PS 34:3

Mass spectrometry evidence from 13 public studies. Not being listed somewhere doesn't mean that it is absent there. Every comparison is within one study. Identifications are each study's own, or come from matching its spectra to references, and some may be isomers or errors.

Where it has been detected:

• head (Drosophila melanogaster) [2 studies]
• eggs (Aedes albopictus) [1 study]
• shoot (Arabidopsis thaliana) [1 study]
• leaf (Arabidopsis thaliana) [1 study]
• root (Arabidopsis thaliana) [1 study]
• BT-549 cells (Homo sapiens) [1 study]
• hepatocytes (Homo sapiens) [1 study]
• adipose stem cells (Homo sapiens) [1 study]
• MIA PaCa-2 cells (Homo sapiens) [1 study]
• RCC4 cells (Homo sapiens) [1 study]
• kidney (Mus musculus) [1 study]
• blood plasma (Mus musculus) [1 study]
• retina (Mus musculus) [1 study]
• sciatic nerve (Mus musculus) [1 study]
• epididymal adipose tissue (Mus musculus) [1 study]
• liver (Mus musculus) [1 study]
• skeletal muscle (Mus musculus) [1 study]

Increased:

• human BT-549 breast cancer cells; eleostearic acid (25 µM, 8 h) vs vehicle, both with non-targeting siRNA: 7.5× (n=3)
• human BT-549 breast cancer cells; eleostearic acid (25 µM, 8 h) vs vehicle, both with ACSL1 siRNA: 8.5× (n=3)

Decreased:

• femoral muscle of male C57BL/6J mice; aged (112 weeks) vs young (8 weeks): 2.4× (n=5)